## SSHG_03196, Streptomyces albus [D6AX39]

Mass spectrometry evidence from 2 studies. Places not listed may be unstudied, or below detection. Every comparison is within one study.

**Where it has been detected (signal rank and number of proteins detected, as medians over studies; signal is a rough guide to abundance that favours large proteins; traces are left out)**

cultured cells; #670 of 1700 (2 studies, 650 to 690)

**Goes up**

Streptomyces albus cultures grown in test tubes for 1 day | 1 copy of CYP119 vs control strain without CYP119 | 1.9× (n=6)
Streptomyces albus cultures grown in test tubes for 1 day | 3 copies of CYP119 vs control strain without CYP119 | 1.6× (n=6)